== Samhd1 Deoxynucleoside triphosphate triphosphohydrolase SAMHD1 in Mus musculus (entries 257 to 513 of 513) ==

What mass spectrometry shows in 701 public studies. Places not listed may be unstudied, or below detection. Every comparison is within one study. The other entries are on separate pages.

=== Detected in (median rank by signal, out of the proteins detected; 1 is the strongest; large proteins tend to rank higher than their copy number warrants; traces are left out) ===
  testis [rank 1800 of 5500 (8 studies, middle half 1300 to 2100)]
  1-cell embryo [rank 1200 of 2500 (1 study)]
  pancreatic ductal adenocarcinoma xenograft (Homo sapiens with Mus musculus) [rank 1300 of 2800 (1 study)]
  neural retina [rank 1900 of 6200 (2 studies, 1700 to 2100)]
  embryonic cerebral cortex [rank 1900 of 6200 (2 studies, 1400 to 2500)]
  RIL-175 cells [rank 1100 of 1900 (1 study)]
  back skin dermis [rank 1100 of 1900 (1 study)]
  late 1-cell embryo [rank 1800 of 5200 (2 studies, 1200 to 2400)]
  lung adenocarcinoma cells [rank 1900 of 5500 (1 study)]
  right ventricle [rank 1800 of 4900 (3 studies, 1400 to 2200)]
  small intestine epithelium [rank 1700 of 4200 (2 studies, 1500 to 1900)]
  kidney cortex [rank 1100 of 1700 (1 study)]
  ear dermis [rank 1200 of 2000 (1 study)]
  cerebral microvessels [rank 1300 of 2300 (1 study)]
  mammary xenograft tumor (Homo sapiens with Mus musculus) [rank 2400 of 8100 (1 study)]
  alveolar macrophages [rank 1700 of 4000 (1 study)]
  spinal cord stem cell cultures [rank 1900 of 4900 (1 study)]
  cortical cultures [rank 1800 of 4200 (1 study)]
  cortical cultures (Mus musculus with Human alphaherpesvirus 1) [rank 1700 of 4100 (1 study)]
  skeletal muscle [rank 1700 of 3700 (10 studies, middle half 1400 to 1800)]
  C2C12 myotubes [rank 1700 of 3700 (4 studies, 500 to 1800)]
  heart [rank 1800 of 4300 (26 studies, middle half 1400 to 2200)]
  NCU10K cells [rank 1700 of 3600 (1 study)]
  3T3-L1 adipocytes [rank 1500 of 3000 (1 study)]
  pancreatic cancer cells [rank 2400 of 7100 (1 study)]
  blood plasma [rank 1200 of 1700 (2 studies, 690 to 1700)]
  primary hepatocytes [rank 2000 of 4900 (2 studies, 1600 to 2400)]
  primary myoblasts [rank 2000 of 5000 (2 studies, 1700 to 2400)]
  cortex [rank 2400 of 6700 (1 study)]
  left ventricle [rank 2000 of 4900 (4 studies, 1300 to 2400)]
  hematopoietic progenitor cells [rank 2400 of 6600 (1 study)]
  bone marrow-derived macrophages (Mus musculus with Mycobacterium avium) [rank 1400 of 2100 (1 study)]
  midbrain [rank 2100 of 5100 (1 study)]
  triceps brachii muscle [rank 1300 of 2000 (1 study)]
  Hoxb8-FL cells [rank 1600 of 2600 (1 study)]
  TtT/GF cells [rank 1400 of 2000 (1 study)]
  pancreatic epithelial cells [rank 2300 of 5400 (1 study)]
  reprogrammed hepatocytes [rank 1900 of 3800 (1 study)]
  CGR8 cells [rank 2400 of 6000 (1 study)]
  quadriceps muscle [rank 2000 of 4200 (2 studies, 1900 to 2100)]
  AML12 cells [rank 2000 of 4100 (3 studies, 1900 to 2400)]
  retina [rank 2200 of 4600 (8 studies, middle half 1800 to 2500)]
  kidney tubules [rank 2500 of 6100 (2 studies, 2500 to 2600)]
  striatum [rank 2900 of 7800 (3 studies, 2300 to 5100)]
  cardiac outflow tract [rank 2600 of 6200 (1 study)]
  sperm [rank 2300 of 4600 (2 studies, 2200 to 2300)]
  gastrocnemius muscle [rank 2100 of 3800 (4 studies, 1600 to 2300)]
  prefrontal cortex [rank 2600 of 6200 (3 studies, 2600 to 4200)]
  cortical neurons [rank 2700 of 6200 (4 studies, 1300 to 4100)]
  aortic root [rank 1700 of 2400 (1 study)]
  cortico-hippocampal neurons [rank 2200 of 4000 (1 study)]
  thalamus [rank 3400 of 8800 (1 study)]
  muscle-tendon junction [rank 2100 of 3400 (1 study)]
  brain [rank 3000 of 6300 (20 studies, middle half 2800 to 4000)]
  hippocampus [rank 3300 of 6700 (11 studies, middle half 2900 to 3800)]
  cerebellum [rank 3200 of 6000 (7 studies, 2000 to 4400)]
  hypothalamus [rank 3400 of 6700 (4 studies, 2800 to 4400)]
  nucleus accumbens [rank 3300 of 5400 (1 study)]
  dentate gyrus [rank 3100 of 4700 (1 study)]
  cerebral cortex [rank 3900 of 7000 (5 studies, 1500 to 4900)]
  primary neurons [rank 5000 of 9200 (1 study)]

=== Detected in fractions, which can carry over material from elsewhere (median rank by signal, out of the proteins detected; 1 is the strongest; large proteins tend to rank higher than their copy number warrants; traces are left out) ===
  brain endothelial cells, extracellular vesicles [rank 99 of 4900 (1 study)]
  induced regulatory T cells, cell surface [rank 140 of 2400 (1 study)]
  bone marrow, cytoplasm [rank 250 of 7300 (1 study)]
  embryonic fibroblasts, chromatin gradient fraction 4 [rank 130 of 1900 (1 study)]
  bone marrow neutrophils, neutrophil extracellular traps [rank 200 of 4600 (1 study)]
  bone marrow neutrophils, neutrophil extracellular traps (Mus musculus with SFTS virus) [rank 270 of 4200 (1 study)]
  placenta, extracellular vesicles [rank 150 of 1200 (1 study)]
  gonadal white adipocytes, culture medium [rank 380 of 6900 (1 study)]
  lung, nuclear extract [rank 410 of 7400 (1 study)]
  MH-S cells, extracellular vesicles [rank 320 of 4300 (1 study)]
  bone marrow-derived macrophages, extracellular vesicles [rank 140 of 830 (1 study)]
  embryonic fibroblasts, chromatin gradient fraction 3 [rank 170 of 990 (1 study)]
  cytotoxic T cells, extracellular vesicles [rank 130 of 590 (1 study)]
  lung, soluble fraction [rank 260 of 1900 (1 study)]
  pancreatic cancer cells, culture medium [rank 340 of 2800 (1 study)]
  primary myoblasts, cytoplasm [rank 410 of 3800 (1 study)]
  iKras PDAC cells, OOPS organic phase [rank 360 of 2600 (1 study)]
  lung, insoluble fraction [rank 340 of 2000 (1 study)]
  gastrocnemius muscle, soluble fraction [rank 560 of 4300 (1 study)]
  small intestine, extracellular vesicles [rank 260 of 900 (1 study)]
  bone marrow, membranes [rank 830 of 8500 (1 study)]
  bone marrow-derived macrophages, culture medium [rank 330 of 1200 (1 study)]
  T-cell blasts, exosomes [rank 540 of 3100 (1 study)]
  C2C12 cells, cytoplasm [rank 820 of 6900 (1 study)]
  liver, post-nuclear supernatant [rank 630 of 3800 (1 study)]
  embryonic fibroblasts, membranes [rank 630 of 3700 (1 study)]
  skeletal muscle, soluble fraction [rank 580 of 3100 (1 study)]
  SCLC cells, extracellular vesicles [rank 530 of 2300 (1 study)]
  lung, integral membranes [rank 550 of 2200 (1 study)]
  mesothelial cells, cytosol [rank 780 of 4200 (1 study)]
  GT1-7 cells, light organelle pellet [rank 720 of 3500 (1 study)]
  T-cell blasts, T-cell immunological synaptosomes [rank 720 of 3300 (1 study)]
  lung, extracellular vesicles [rank 760 of 3600 (1 study)]
  embryonic fibroblasts, cytoplasm [rank 570 of 2000 (1 study)]
  liver, cytoplasm [rank 1100 of 6600 (1 study)]
  iKras PDAC cells, RNA-bound proteins (OOPS interface) [rank 630 of 2200 (1 study)]
  hepatic stellate cells, cytosol [rank 900 of 3100 (1 study)]
  heart left ventricle, soluble fraction [rank 1200 of 5500 (1 study)]
  epiblast stem cells, chromatin [rank 1000 of 4000 (1 study)]
  astrocytes, culture medium [rank 980 of 3400 (1 study)]
  liver, nuclear extract [rank 1400 of 6500 (1 study)]
  heart, membranes [rank 1400 of 4900 (1 study)]
  embryonic stem cells, chromatin [rank 1800 of 7900 (1 study)]

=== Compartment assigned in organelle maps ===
  cytosol (UniProt gives nucleus and chromosome) [RAW264.7 cells]

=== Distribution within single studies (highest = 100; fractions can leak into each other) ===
  spleen 100, lung 64, skeletal muscle 48, heart 45, down to cerebellum 28
  liver 100, kidney 58, brain 31
  spleen 100, lung 30, thymus 5, kidney 1
  microglia 100, cultured microglia 57, BV-2 cells 14
  liver 100, kidney 78, brain 38
  lung 100, spleen 67, subcutaneous white adipose tissue 67, small intestine 49, down to brain 5
  paw skin 100, sciatic nerve 35, dorsal root ganglion 26, dorsal spinal cord 10
  fractions of neural stem cells: cytosol 100, whole 52, nucleus 9
  fractions of 4T1 cells: large extracellular vesicles 100, 2800 g pellet 99, small extracellular vesicles 76, blebbisomes 26, down to motile vesicles 7

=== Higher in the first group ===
  secreted proteins in concentrated culture supernatant of mouse 9091 pancreatic cancer cells | trametinib plus nintedanib (3 days) vs untreated | 13-fold (n=3)
  secreted proteins in concentrated culture supernatant of mouse 9091 pancreatic cancer cells | trametinib plus nintedanib (7 days) vs untreated | 9.3-fold (n=3)
  aorta of Ldlr-deficient mice | high-fat diet vs regular chow diet, 3 months | 1.7-fold (n=4)
  aorta of Ldlr-deficient mice | high-fat diet vs regular chow diet, 6 months | 2.4-fold (n=4)
  primary B cells from mouse lymph nodes, activated in culture | rapamycin vs no rapamycin, both with anti-IgM + anti-CD40 + IL-4 | 1.9-fold (n=3)
  primary B cells from mouse lymph nodes | MYCi361 vs untreated, both activated | 1.6-fold (n=3)
  subcellular fractions of mouse Ba/F3 cells expressing FLT3-ITD in the juxtamembrane domain | midostaurin (100 nM, 24 h) vs untreated | 2.6-fold (n=3)
  blood plasma of C57BL/6 (Black) mice | 5 days after Trypanosoma brucei brucei infection vs before infection, in control Black mice | 5.8-fold (n=4)
  bone marrow-derived macrophages from mice | LPS (24 h) vs untreated, wild type | 2.1-fold (n=3)
  bone marrow-derived macrophages from mice | LPS (48 h) vs untreated, wild type | 2-fold (n=3)
  bone marrow-derived macrophages of C57BL/6 mice differentiated in culture with CSF1 | LPS vs untreated | 1.8-fold (n=3)
  conditioned medium (secretome) of cultured c-Rel knockout mouse bone marrow-derived macrophages | M1 polarisation vs M0, c-Rel knockout macrophages | 1.7-fold (n=4)
  bone marrow-derived macrophages differentiated in vitro with M-CSF from C57BL/6J mice | LPS (10 ng/ml, 24 h) vs untreated | 1.5-fold (n=4)
  CD8 T cells sorted from lymph nodes of P14 TCR-transgenic mice after in vitro peptide stimulation | PD184352 (2 uM) vs no inhibitor, both GP33-stimulated for 24 h | 1.8-fold (n=3)
  decellularized extracellular matrix of colon from mice | DSS colitis day 80 vs healthy | 1.7-fold (n=5)
  EpCAM+ colonic epithelial cells sorted from distal colon of C57BL/6 mice | C. rodentium-attached vs non-attached cells, wild-type infection at 6 dpi | 1.8-fold (n=3)
  EpCAM+ colonic epithelial cells sorted from distal colon of C57BL/6 mice | C. rodentium-attached vs non-attached cells, CRM12 infection at 6 dpi | 1.7-fold (n=3)
  corpus callosum of mice | lysolecithin lesion at 7 dpi vs no injection | 2.2-fold (n=4)
  corpus callosum of mice | lysolecithin lesion at 14 dpi vs no injection | 3.8-fold (n=5)
  mouse E14Tg2a embryonic stem cells | PD0325901 only (CHIR99021 withdrawn) for 3 days vs 2iL | 1.6-fold (n=3)
  epididymal visceral white adipose tissue of mice | 8 weeks high-fat diet vs 8 weeks regular chow | 2.9-fold (n=5)
  epididymal visceral white adipose tissue of mice | 4 weeks high-fat diet then 4 weeks chow vs 8 weeks regular chow | 3-fold (n=5)
  forepaws of mice | RDEB vs wild type, 10 weeks old | 1.9-fold (n=3)
  medium conditioned for 24 h by gonadal white adipose tissue adipocytes from high-fat-diet-fed mice | medium from Atg7 knockout adipocytes vs medium from wild type adipocytes, both on high-fat diet | 1.5-fold (n=4)
  neutrophils differentiated from mouse Hoxb8 cells for 4 days vs mouse Hoxb8 cell-derived progenitors, before differentiation | day 4 neutrophils vs day 0 progenitors, control cells | 4.5-fold (n=3)
  immortalized bone-marrow-derived macrophages from mice | Pam3CSK4 (100 ng/mL, 6 h) vs untreated | 1.6-fold (n=3)
  immortalized bone-marrow-derived macrophages from mice | Pam3CSK4 priming then transfected Kdo2-lipid A vs untreated | 1.9-fold (n=3)
  mini-gut organoids grown from mouse Lgr5+ intestinal stem cells in Matrigel | differentiated enterocyte-like state (Wnt inhibition with IWP-2) vs crypt-like state (Wnt stimulation with CHIR99021) | 1.8-fold (n=3)
  mini-gut organoids grown in Matrigel from mouse Lgr5+ intestinal stem cells | differentiated (Wnt inhibition, IWP-2) vs crypt-like (Wnt stimulation, CHIR99021) | 1.8-fold (n=3)
  extracellular vesicles from J774 mouse macrophage cultures | Coxiella burnetii infection vs uninfected | 1.6-fold
  kidney of mice with hepatocyte-specific Uox deletion and control mice | liver-specific Uox knockout vs control | 2.2-fold (n=6)
  leukemia stem cell-enriched GFP+Kit+ bone marrow cells from mice transplanted with LSK cells transduced with an oncogene | AML1-ETO-driven vs MLL-AF9-driven leukemia | 7.6-fold (n=4)
  liver of mice | HPRT1 DsiRNA lipid nanoparticles vs no lipid nanoparticles, wild type | 1.8-fold (n=3)
  liver of mice | advanced NASH (fibrotic) vs normal | 1.9-fold (n=8)
  liver of Ldlr-deficient mice | high-fat diet vs regular chow diet, 6 months | 1.7-fold (n=6)
  liver of mice | old (19-21 months) vs young adult (3-4 months) | 1.5-fold (n=5)
  mouse lung tumor-derived cells expressing Eml4-Alk variant 3 | lorlatinib vs DMSO | 3.6-fold (n=4)
  mouse macrophages in culture | Neisseria OMVs (50 µg/mL, 24 h) vs PBS | 2.7-fold (n=3)
  macrophages differentiated in culture from mouse Hoxb8 progenitors with M-CSF | LPS (100 ng/ml, 24 h) vs untrained | 3-fold (n=4)
  macrophages differentiated in culture from mouse Hoxb8 progenitors with M-CSF | poly(I:C) (10 µg/ml, 24 h) vs untrained | 3.5-fold (n=4)
  allograft tumors of mouse melanoma cells grown in C57BL/6 mice | Ndufs4 knockout vs non-targeting control | 1.4-fold (n=4)
  purified monocytic myeloid-derived suppressor cells differentiated ex vivo from bone marrow of C57BL/6 mice vs ex vivo differentiated bone marrow-derived myeloid cells of C57BL/6 mice cultured in B16F0-MCSF conditioned medium | monocytic MDSC vs TAM | 2.5-fold (n=3)
  pancreas of mice | cerulein-induced acute pancreatitis vs sham | 1.6-fold (n=6)
  proximal colon of mice | treated vs untreated | 1.7-fold (n=8)
  mouse RAW264.7 macrophage cell line | IFN-γ and LPS (24 h) vs untreated | 2.1-fold (n=3, technical repeats)
  phagosomes isolated from RAW264.7 mouse macrophages | IFN-γ activation vs resting | 10-fold (n=3)
  RAW264.7-Dox-Cas9 mouse macrophage cells with Cas9 induced by doxycycline | LPS vs untreated, in ROSA control knockout cells | 2.3-fold (n=3)
  right ventricle of mice | Pkp2 conditional knockout vs control | 1.4-fold (n=5)
  skin of mice | skin incision vs sham | 1.7-fold (n=3)
  back skin of adult mice | imiquimod with vehicle gel vs vehicle gel only | 1.6-fold (n=6)
  spleen of C57BL/6J mice | 4 weeks vs 1 week of age | 3.5-fold (n=10)
  superior mesenteric artery of 14-week-old mice | smooth muscle-specific LRP1 knockout vs wild type | 2.3-fold (n=4)
  tears of adult female mice | Pax6+/- mutant vs Pax6+/+ control, basal tears | 2.6-fold (n=5)
  tears of adult male mice | Pax6+/- mutant vs Pax6+/+ control, basal tears | 2.1-fold (n=5)
  testis of 11-month-old male mice | human aromatase overexpression (AROM+) vs wild type | 2.6-fold (n=3)

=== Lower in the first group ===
  conditioned medium of lethally irradiated mouse 3T3-J2 fibroblast feeder cells | low-quality vs standard-quality feeder layer, medium at 16 h | 4.2-fold (n=3)
  primary B cells from mouse lymph nodes, activated in culture | LPS + IL-4 stimulation vs naive | 2-fold (n=3)
  primary B cells from mouse lymph nodes | activated vs naive | 2.7-fold (n=3)
  CD19+ B cells sorted from lymph nodes of adult C57BL/6 mice | LPS and IL-4 (24 h) vs naive | 2.1-fold (n=3)
  B cells purified from lymph nodes of adult C57BL/6 mice | anti-CD40 (40 h) vs naive | 1.7-fold (n=3)
  B cells purified from lymph nodes of adult C57BL/6 mice | anti-CD40 + IL-4 (40 h) vs naive | 2.9-fold (n=3)
  B cells purified from lymph nodes of adult C57BL/6 mice | anti-IgM (40 h) vs naive | 5.4-fold (n=3)
  B cells purified from lymph nodes of adult C57BL/6 mice | anti-IgM + anti-CD40 (40 h) vs naive | 5.4-fold (n=3); this study has 2 more such comparisons
  sorted CD45-intermediate B220-intermediate IgM-negative pro- and pre-B cell precursors from bone marrow of mice | leukemia with homozygous mutant IL7R vs control pro/pre-B cells | 2.8-fold (n=3)
  brown adipose tissue of mice | 12 weeks high-fat diet vs chow diet, in wild type | 2.2-fold (n=4)
  mouse C3H10T1/2 cells | Acly shRNA knockdown vs control | 1.7-fold (n=3)
  naive CD4 T cells sorted from lymph nodes of mice | 24 h anti-CD3/CD28 activation vs resting, wild type | 1.8-fold (n=3)
  primary CD4+ T cells from mice transduced with an empty vector | CD3/CD28 activation for 24 h vs non-stimulated, empty vector | 1.9-fold (n=4)
  primary CD4+ T cells from mice transduced with an empty vector | CD3/CD28 activation for 48 h vs non-stimulated, empty vector | 3.2-fold (n=4)
  CD8+ T cells from wild-type mice | CD3/CD28 stimulation for 48 h vs not stimulated, Foxk1 knockout | 2.7-fold (n=4)
  cochleae of male BALB/c mice vs cochleae of adult male BALB/c mice | neonatal vs normal-hearing adult | 2.5-fold (n=3)
  EpCAM+ colonic epithelial cells sorted from distal colon of C57BL/6 mice | wild-type C. rodentium-attached cells (6 dpi) vs uninfected | 1.9-fold (n=3)
  EpCAM+ colonic epithelial cells sorted from distal colon of C57BL/6 mice | CRM12 C. rodentium-attached cells (6 dpi) vs uninfected | 2.2-fold (n=3)
  mouse embryonic fibroblasts and early iPSC colonies during reprogramming with Yamanaka factors | CYLD-deficient vs wild-type, day 4 of reprogramming | 1.5-fold (n=3)
  inguinal white adipose tissue of adult male C57BL/6J mice | high-fat diet-induced obesity vs chow-fed control | 2.2-fold (n=5)
  intestinal epithelial cells isolated from the colon of mice | wild-type Citrobacter rodentium infection vs uninfected | 1.5-fold (n=2)
  cultured primary mouse mast cells | IL-4 vs untreated | 1.6-fold (n=4)
  mouse embryonic fibroblast (MEF) cells | osmotic stress (sucrose 450 mosm/L, 24 h) vs control medium, both mock transfected | 1.6-fold (n=5)
  mouse embryonic fibroblast (MEF) cells | osmotic stress (sucrose 450 mosm/L, 24 h) vs control medium, both Bpgm knockdown | 1.6-fold (n=5)
  mouse MH22a hepatoma cells | tirapazamine-resistant subline (kept in 5 µM tirapazamine) vs parental line | 1.5-fold (n=3)
  naive CD4+ T cells purified from spleens of mice | 24 h activation with anti-CD3/CD28 vs resting, young mice | 2.8-fold (n=3)
  neocortex lysate of CD-1 mice | E15.5 vs E14 | 1.9-fold (n=3)
  neocortex lysate of CD-1 mice | P0 vs E17 | 2.1-fold (n=3)
  mouse NIH-3T3 fibroblasts | valinomycin vs vehicle | 3.5-fold (n=3)
  sorted blood reticulocytes of mice | Ube2h conditional knockout (Vav1-Cre) vs wild type | 1.4-fold (n=3)
  flow-sorted splenic CD4+ T cells from Plasmodium chabaudi-infected mice at day 6 of infection | activated (CD11a-positive) vs control (CD11a-negative) CD4+ T cells, in wild-type mice | 3.1-fold (n=3)
  flow-sorted splenic CD4+ T cells from Plasmodium chabaudi-infected mice at day 6 of infection | activated (CD11a-positive) vs control (CD11a-negative) CD4+ T cells, in P2rx7 knockout mice | 3.6-fold (n=3)
  subcutaneous white adipose tissue of male C57BL/6J mice | cold (5 °C) vs thermoneutral (30 °C), 3 weeks | 1.8-fold (n=5)

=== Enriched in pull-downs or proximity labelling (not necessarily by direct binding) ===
  anti-FLAG pull-downs from mouse C2C12 myotubes expressing FLAG-C18ORF25 vs anti-FLAG pull-downs from mouse C2C12 myotubes expressing FLAG-GFP | FLAG-C18ORF25 pull-down vs FLAG-GFP alone, basal state | 3.6-fold (n=4)
  streptavidin pull-downs of EdU-labelled DNA-bound proteins from murine polyomavirus-infected C57 mouse embryonic fibroblasts | EdU pulse-chase (2 h) vs DMSO control with 2 h chase | 4.1-fold (n=5)
  anti-PROX1 and control IgG chromatin pull-downs from crosslinked nuclear extracts of liver of adult C57BL/6N mice | PROX1 pull-down vs control IgG | quantified only in PROX1 (n=4)
  anti-pSer2-RNAPII immunoprecipitates from mouse embryonic fibroblasts vs anti-IgG control immunoprecipitates from mouse embryonic fibroblasts | pSer2-RNAPII pull-down vs IgG control | quantified only in pSer2-RNAPII IP (n=3)
  anti-FLAG pull-downs from conditionally immortalized mouse podocytes (hsMPs) expressing 3XFLAG-tagged protein | 3XFLAG-TAZ pull-down vs 3XFLAG-Ruby pull-down | quantified only in TAZ bait (n=5)

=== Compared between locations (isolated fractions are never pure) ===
  extracellular vesicles from mouse 4T1 breast cancer cells | MoVes vs small EVs | 8.7-fold lower (n=3)
  extracellular vesicles from mouse 4T1 breast cancer cells | MoVes vs large EVs | 15-fold lower (n=3)
  Mus musculus bone marrow monocytes | CD11b-high vs CD11b-low precursors, both from control mice | 2-fold higher (n=4)
  Mus musculus | isolated brain endothelial cells vs full brain tissue | 12-fold higher (n=4)
  Mus musculus | GFP-positive interneurons vs GFP-negative cells, both from sham mice | 3.4-fold lower (n=6)
  Mus musculus | GFP-positive interneurons vs GFP-negative cells, both sham | 5.2-fold lower (n=6)
  Mus musculus | cTECs vs mTECs | 1.5-fold lower (n=3)
  Mus musculus | dorsal spinal cord vs dorsal root ganglia | 2.7-fold lower (n=6)
  Mus musculus | kidney vs brain | 1.9-fold higher (n=2)
  Mus musculus | kidney vs brain | 2-fold higher (n=2)
  Mus musculus nuclear extract | kidney vs liver, ZT4 | 1.8-fold lower (n=3)
  Mus musculus nuclear extract | kidney vs liver, ZT7 | 1.8-fold lower (n=3)
  Mus musculus | abscess vs cortex, 4 days post infection | 7.8-fold higher (n=3)
  Mus musculus | liver vs brain | 3.3-fold higher (n=2)
  Mus musculus | liver vs brain | 2.6-fold higher (n=2)
  Mus musculus | lung vs kidney | 180-fold higher (n=3)
  Mus musculus nuclear extract | lung vs liver, ZT7 | 4.9-fold higher (n=3)
  Mus musculus nuclear extract | lung vs liver, ZT10 | 3.5-fold higher (n=3)
  mouse neural stem cells | nucleus vs whole cell input | 5.8-fold lower (n=4)
  mouse neural stem cells | nucleus vs cytosol | 11-fold lower (n=4)
  Mus musculus | sorted mast cells vs total peritoneal exudate cells | 2.4-fold lower (n=6)
  Mus musculus | pDC vs cDC1 | 1.5-fold lower (n=4)
  Mus musculus | pDC vs cDC2 | 1.6-fold lower (n=4)
  Mus musculus | epithelial cell-enriched fraction vs whole jejunum tissue | 2-fold lower (n=9)
  Mus musculus T-cell blasts | TIS vs parental cell lysate | 3.8-fold lower (n=3)
  Mus musculus T-cell blasts | exosomes vs parental cell lysate | 1.6-fold lower (n=3)
  Mus musculus T-cell blasts | exosomes vs parental cell lysate | 2.9-fold lower (n=3)
  soleus muscle of mice, dissected into parts | tendon vs central muscle | 4.6-fold higher (n=4)
  soleus muscle of mice, dissected into parts | tendon vs muscle-tendon junction | 2.5-fold higher (n=4)
  Mus musculus | thymus vs spleen | 21-fold lower (n=3)

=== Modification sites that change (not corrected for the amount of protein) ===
  S49 phosphorylation (Q60710): mouse Ba/F3 pro-B cells expressing JAK2 | EPO vs untreated, wild-type JAK2 | 1.7-fold lower (n=4)
  S49 phosphorylation (Q60710): mouse Ba/F3 pro-B cells expressing JAK2 | ruxolitinib and EPO vs EPO alone, wild-type JAK2 | 2.2-fold higher (n=4)
  S49 phosphorylation (Q60710): ULK1/ULK2 double knockout mouse embryonic fibroblasts | HBSS starvation (1 h) vs fed DMEM, in ULK1-re-expressing cells | 1.6-fold higher (n=5)
  S49 phosphorylation (Q60710): quiescent primary lung fibroblasts from mice, grown to confluence in culture | 32 °C vs 37 °C, both in 350 mOsm/l medium | 1.3-fold higher (n=2)
  S49 phosphorylation (Q60710): mouse NIH3T3 cell clones stably expressing human Erk1 | day 3 vs day 1 after plating, Erk1 R84H | 1.8-fold lower (n=3)
  S49 phosphorylation (Q60710): mouse NMuMG mammary epithelial cells stably expressing the indicated construct | full-length Fgfr2 overexpression vs GFP | 1.7-fold higher (n=4)
  S49 phosphorylation (Q60710): mouse NMuMG mammary epithelial cells stably expressing the indicated construct | Fgfr2 lacking exon 18 vs full-length Fgfr2 | 1.9-fold lower (n=4)
  S49 phosphorylation (Q60710): mouse NMuMG mammary epithelial cells stably expressing the indicated construct | Fgfr2 lacking exon 18 fused to Bicc1 vs full-length Fgfr2 fused to Bicc1 | 1.6-fold higher (n=3)
  T310 phosphorylation (Q60710): mouse 3T3-L1 adipocytes differentiated in culture | TNF vs untreated, both insulin-stimulated | 1.5-fold higher (n=4)
  T310 phosphorylation (Q60710): mouse NMuMG mammary epithelial cells stably expressing the indicated construct | Fgfr2 lacking exon 18 vs full-length Fgfr2 | 1.8-fold lower (n=4)
  T52 phosphorylation (Q60710): mouse NMuMG mammary epithelial cells stably expressing the indicated construct | full-length Fgfr2 overexpression vs GFP | 1.9-fold higher (n=4)
  T52 phosphorylation (Q60710): mouse NMuMG mammary epithelial cells stably expressing the indicated construct | Fgfr2 lacking exon 18 vs full-length Fgfr2 | 1.8-fold lower (n=4)
  T56 phosphorylation (Q60710): mouse Ba/F3 pro-B cells expressing JAK2 | JAK2 V617F vs wild-type JAK2, both untreated | 1.7-fold higher (n=4)
  T56 phosphorylation (Q60710): mouse Ba/F3 pro-B cells expressing JAK2 | ruxolitinib and EPO vs EPO alone, wild-type JAK2 | 1.6-fold higher (n=4)
  T56 phosphorylation (Q60710): mouse NMuMG mammary epithelial cells stably expressing the indicated construct | full-length Fgfr2 overexpression vs GFP | 2.6-fold higher (n=4)
  T56 phosphorylation (Q60710): mouse NMuMG mammary epithelial cells stably expressing the indicated construct | Fgfr2 lacking exon 18 vs full-length Fgfr2 | 1.6-fold lower (n=4)
  T634 phosphorylation (Q60710): mouse NIH3T3 cell clones stably expressing human Erk1 | day 3 vs day 1 after plating, Erk1 R84H | 7-fold lower (n=3)
  Y186 phosphotyrosine (Q60710): mouse NMuMG mammary epithelial cells stably expressing the indicated construct | Fgfr2 lacking exon 18 vs full-length Fgfr2 | 5.7-fold lower (n=3)
  Y377 phosphotyrosine (Q60710): mouse NMuMG mammary epithelial cells stably expressing the indicated construct | Fgfr2 lacking exon 18 vs full-length Fgfr2 | 2-fold lower (n=3)
  Y439 phosphotyrosine (Q60710): mouse NMuMG mammary epithelial cells stably expressing the indicated construct | Fgfr2 lacking exon 18 vs full-length Fgfr2 | 1.8-fold lower (n=3)